## Metabolites of Corydalis yanhusuo mother bulbs during the expansion period (positive-mode widely targeted LC-MS/MS)

Corydalis yanhusuo is a medicinal plant of the poppy family. Its underground bulbs (tubers) build up benzylisoquinoline alkaloids such as tetrahydropalmatine and are used in traditional medicine. The mother bulb forms from the original stem, which degenerates and then swells again. Mother bulbs from field-grown plants were collected in early April while still expanding, freeze-dried, extracted in 70% methanol and profiled by targeted MRM mass spectrometry in positive ion mode.

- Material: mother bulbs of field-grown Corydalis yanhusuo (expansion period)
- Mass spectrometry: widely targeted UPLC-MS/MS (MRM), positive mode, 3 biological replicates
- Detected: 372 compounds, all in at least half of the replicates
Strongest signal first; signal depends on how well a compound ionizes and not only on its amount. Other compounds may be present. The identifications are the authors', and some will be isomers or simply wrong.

1. Scoulerine (tentative)
2. Glaucine
3. Litseglutine B (tentative)
4. 11-Hydroxyrankinidine
5. Protopine
6. Tetrahydropalmatine (tentative)
7. Corypalmine (tentative)
8. N-Methyllaurotetanine
9. Nantenine (tentative)
10. Choline
11. Nor-O-methylarmepavine (tentative)
12. Isoleucine (tentative)
13. Leucine (tentative)
14. Corydine (tentative)
15. Erysotramidine (tentative)
16. Tyramine
17. Thaliporphine (tentative)
18. Dehydrocorydaline
19. Cryptopine (tentative)
20. Phenylalanine
21. Stepharanine (tentative)
22. 4-Guanidinobutanal
23. Izmirine
24. Valine
25. Dihydropalmatine
26. Reticuline (tentative)
27. Pipecolic acid
28. Corydalmine (tentative)
29. Allocryptopine (tentative)
30. Dihydrosanguinarine (tentative)
31. Hydroprotopine
32. 5'-Methylthioadenosine
33. Caffeoylagmatine
34. Oxoassoanine N-oxide
35. Norisocorydine (tentative)
36. O-Methylpallidine (tentative)
37. Tetrahydrocorysamine (tentative)
38. Stepholidine (tentative)
39. Huangjinjian
40. Dihydrochelerythrine
41. Corytenchirine
42. Palmatine (tentative)
43. Arginine
44. Boldine (tentative)
45. Yuanhunine
46. Tyrosine
47. Pseudoprotopine
48. Stylopine (tentative)
49. LPC 18:1
50. Dehydroyanhunine (tentative)
51. Yanhusuine (tentative)
52. Amurensinine N-oxide A (tentative)
53. 13-Methylpalmatrubine
54. LPE 18:2
55. 7-Methoxysinomendine
56. Norisoboldine
57. 3,5-Bis(3-methoxy-4-hydroxyphenyl)-2,3-dihydro-2(1H)-pyridinone
58. Laurolitsine
59. N-(2-Hydroxy-4-methoxyphenyl)acetamide
60. Phenethylamine
61. Glutamic acid
62. Bulbocapnine
63. Phenylethanolamine
64. Spermine
65. Stepharine
66. Histidinol
67. N-cis-Feruloyltyramine (tentative)
68. N-Feruloyltyramine (tentative)
69. Fortunine (tentative)
70. Chelidonine
71. Pterolactam
72. Magnocurarine
73. N-Methyltetrahydropalmatine
74. Canadine
75. Sinomendine (tentative)
76. LPC 16:0
77. Proline
78. N-Methylcalycinine
79. N-cis-Feruloyl-3'-O-methyldopamine (tentative)
80. N-trans-Feruloyl-3'-O-methyldopamine (tentative)
81. Corydaline
82. N-Feruloyl-3-methoxytyramine (tentative)
83. Corydayanine (tentative)
84. Grossamide
85. 2-Aminoisobutyric acid
86. 1-Methoxyindole-3-acetamide
87. Corytuberine
88. LPC 18:2
89. Lyciumamide A
90. Rankinidine
91. Isoboldine (tentative)
92. O-Methylbulbocapnine (tentative)
93. Amurensinine (tentative)
94. Bernumidine
95. Arginine methyl ester (tentative)
96. LPC 18:3
97. N-Monomethylarginine (tentative)
98. Methyl 3-aminopropanoate
99. Glucosamine
100. Isocorydine (tentative)
101. Benzamide
102. Cycloxyisoschelhammericine (tentative)
103. N-Feruloylputrescine
104. Lirioferine (tentative)
105. Serotonin (tentative)
106. Lotusine
107. Pantothenic acid
108. Adenosine
109. Guanosine
110. Hexadecylsphingosine
111. Demethyleneberberine (tentative)
112. Norcoclaurine-6-O-glucoside
113. Isocorybulbine (tentative)
114. Dehydrodiscretamine (tentative)
115. Dehydrocorydalmine (tentative)
116. Corybulbine (tentative)
117. 5-Aminolevulinic acid
118. N-Hydroxytryptamine (tentative)
119. 4-Hydroxy-5-(2-oxo-1-pyrrolidinyl)benzoic acid
120. Tetrahydroepiberberine
121. Octadeca-11E,13E,15Z-trienoic acid
122. Amuronine (tentative)
123. Dehydroformouregine (tentative)
124. Phellodendrine (tentative)
125. Jatrorrhizine (tentative)
126. 4-Nitrophenol
127. Methionine sulfoxide
128. Dehydrophanostenine (tentative)
129. Trigonelline
130. 2-Methoxy-4-vinylphenol
131. 7-Formyldehydroglaucine
132. Homomethionine
133. Berberastine (tentative)
134. Cannabisin F
135. 2-Phenylethanol
136. N-Methylcoclaurine
137. Crebanine (tentative)
138. LPE 16:0
139. Glutamine
140. 4-Hydroxysphinganine
141. Nicotinamide
142. Nicotinic acid adenine dinucleotide
143. Lysine
144. 2'-Deoxyinosine 5'-monophosphate
145. 3-Indoleacrylic acid
146. 6-Methylmercaptopurine
147. Naphthisoxazol A
148. N-Methylcanadine
149. NG,NG-Dimethylarginine (tentative)
150. Methylcoclaurine
151. Norarmepavine
152. Pyridoxine-5'-O-glucoside
153. 2,7-Dimethylcoclaurine (tentative)
154. Ornithine
155. cis-Zeatin-7-N-glucoside
156. Tetrahydrocolumbamine
157. Pyridoxine
158. Nicotinic acid ribonucleoside
159. Protosinomenine
160. 8,14-Dihydroflavinantine (tentative)
161. 3-Amino-2-naphthoic acid
162. Piperidine
163. Palmatrubine (tentative)
164. Tetrahydroprotopapaverine (tentative)
165. Dehassiline (tentative)
166. 3'-Hydroxy-N-methylcoclaurine
167. 6-Deoxyfagomine
168. N-Benzylformamide
169. Dehydronantenine (tentative)
170. N',N''-Diferuloylspermidine
171. Armepavine (tentative)
172. Argemonine
173. Myricarborin
174. N-Benzylidenemethylamine
175. Norchelerythrine (tentative)
176. Higenamine
177. S-Methylcysteine
178. LPE 18:3
179. Threose
180. 6-Aminocaproic acid
181. 4-Acetamidobutyric acid
182. Plantainoside A
183. Papaverine
184. AMP
185. Homoarginine
186. p-Coumaroylputrescine
187. Denudatine
188. 1-Phenyl-7-(4-hydroxyphenyl)-4-ene-3-heptanone
189. Dimethylglycine
190. S-Methylglutathione
191. LPE 18:1
192. Coclaurine
193. Symmetric dimethylarginine (tentative)
194. Dicentrine
195. 8-Oxyberberine (tentative)
196. Succinyladenosine
197. N6-Acetyllysine
198. Oxyepiberberine (tentative)
199. Tetrahydropapaverine
200. LPC 16:1
201. Codamine (tentative)
202. Histidine
203. LPE 16:1
204. GABA
205. Oxoglaucine (tentative)
206. 3',6-Dihydroxy-4',7-dimethoxyl-N,N-dimethyltetrahydroisoquinoline (tentative)
207. Synephrine
208. Longistylumphylline A
209. Serine
210. Daphcalycic acid
211. Putrescine
212. Epiberberine
213. Cyclanoline (tentative)
214. Zarzissine
215. 4-Guanidinobutyric acid
216. Phthalic anhydride
217. Methionine
218. Homoserine
219. 5-Aminoimidazole ribonucleotide
220. Thymidine
221. Panthenol
222. Vanillylamine
223. Adenine
224. Muramine
225. MG 18:2
226. dAMP
227. N-Acetylgalactosamine
228. Succinic anhydride
229. Acetylcholine
230. Ajmalicine or Tetrahydrosepentine or Yohimbine
231. N-Acetylglucosamine
232. Punicic acid
233. Sinapoylagmatine
234. N6-(2-Hydroxyethyl)adenosine (tentative)
235. MG 18:3
236. Cadaverine
237. Asparagine
238. Lyciumamide C
239. Corycavidine
240. 2-(Dimethylamino)guanosine (tentative)
241. Nicotinic acid
242. Magnoflorine
243. Isonicotinic acid
244. LPC 18:0
245. 1,2-Methylenedioxy-3,10,11-trimethoxynoraporphine
246. PC 18:1_9:0;O
247. Quercetin 3-O-glucoside-7-O-rhamnoside (tentative)
248. LPC 17:2
249. N-Oleoylethanolamine
250. Glycerophosphocholine
251. Quercetin 3-O-(4''-O-glucosyl)rhamnoside (tentative)
252. Hypecorinine
253. Betaine
254. Quercetin 3-O-neohesperidoside (tentative)
255. Decumbensine or Egenine (tentative)
256. 14-Hydroxy-N-oxide antofine
257. N-(4'-O-glycosyl)-feruloyl agmatine
258. Threonine
259. Guanine
260. Proline betaine
261. Isoleucyl-aspartate
262. Agmatine
263. Menaquinone 4
264. Sesamin
265. Stachydrine
266. Cheilanthifoline
267. N-Acetylputrescine
268. MG 18:1
269. 6-Methoxy-2-(2-phenylethyl)chromone
270. O-Acetylserine
271. N-Caffeoylputrescine
272. 9-O-Methylstecepharine
273. Phosphocholine
274. Apoglaziovine
275. Isofagaridine
276. 2-Amino-3-methoxybenzoic acid
277. Pyridoxal
278. 2'-O-Methyladenosine
279. Glycyl-leucine (tentative)
280. Quercetin 7-O-rutinoside (tentative)
281. Apigenin 7-O-glucuronide (tentative)
282. LPC 15:1
283. Baicalin (tentative)
284. Candicine
285. Methylsynephrine
286. 7-Methylguanosine
287. Cytidine (tentative)
288. 2-Amino-4-dihydroxyoctadecyl galactoside
289. Feruloylspermidine
290. Sinomenine
291. Cimicifugamide
292. LPC 19:2
293. Biotin
294. LPE 15:0
295. S-Adenosylhomocysteine
296. Valyl-leucine
297. LPC 20:2
298. Taxilamine (tentative)
299. Riboflavin
300. Bernumicine
301. Homocitrulline
302. Leucyl-phenylalanine
303. Quercetin 3-O-rutinoside-7-O-glucoside (tentative)
304. Cyclo(Ala-Gly)
305. Norcorydine
306. Deoxyguanosine
307. Glycyl-isoleucine (tentative)
308. Diethanolamine
309. Aspartyl-phenylalanine
310. MG 18:2;O-Hex
311. Cephalezomine J
312. Capnoidine (tentative)
313. 4-Pyridoxic acid O-glucoside
314. GMP
315. Bicuculline (tentative)
316. 4-Methoxycinnamaldehyde
317. Sibiricine (tentative)
318. Hexadecyl ethanolamine
319. Valyl-phenylalanine
320. Methoxyindoleacetic acid
321. Methylguanidine
322. Dihydroferuloylputrescine
323. Leucyl-leucine
324. Dhurrin-6'-O-glucoside
325. Linarin
326. LPC 17:0
327. Isoquercitrin (tentative)
328. N',N'',N'''-p-Coumaroyl-cinnamoyl-caffeoyl spermidine
329. N-(4'-O-glycosyl)-p-coumaroyl agmatine
330. LPC 15:0
331. Hyperoside (tentative)
332. LPC 16:2
333. 1-Methylnicotinamide
334. LPC 17:1
335. 5-Hydroxymethylfurfural
336. Deoxyadenosine
337. LPC 20:1
338. LPE 15:1
339. MG 18:2 glucoside
340. NMN
341. N1-Caffeoyl-N10-feruloylspermidine
342. LPE 17:1
343. LPC 14:0
344. Spermidine
345. LPC 19:1
346. Hypoxanthine
347. N-Methyldendrobine
348. Ethyl 9-hydroxy-10,12-octadecadienoic acid
349. Kaempferol 3-O-rutinoside-7-O-glucoside
350. MG 18:3 glucoside
351. Norlotusine
352. 4-Aminobenzoic acid
353. L-Dopa
354. LPE 14:0
355. Tangeretin
356. N-Feruloylserotonin
357. Nobiletin
358. Ehretioside B
359. Quercitrin
360. 2-Aminoadipic acid
361. 6-Ethoxydihydrosanguinarine
362. Cimicifugamide A
363. LPC 20:4
364. Dihydrozeatin
365. LPE 18:0
366. Apigenin 7-O-(6''-malonyl)glucoside
367. LPC 20:3
368. Oleamide
369. Dihydrokaempferol 3-O-glucoside
370. Methyl ferulate
371. N-Feruloyltryptamine
372. Lysine-butanoic acid

Benzylisoquinoline alkaloids fill most of the top ranks. Scoulerine, the branch-point precursor of protoberberines, leads the list, followed by aporphines (glaucine, N-methyllaurotetanine, nantenine, corydine), tetrahydropalmatine, and protopine-type alkaloids (protopine, cryptopine, allocryptopine). Many identifications are tentative, and MRM peak areas depend on how well each compound ionizes, so ranks between different compounds are only approximate.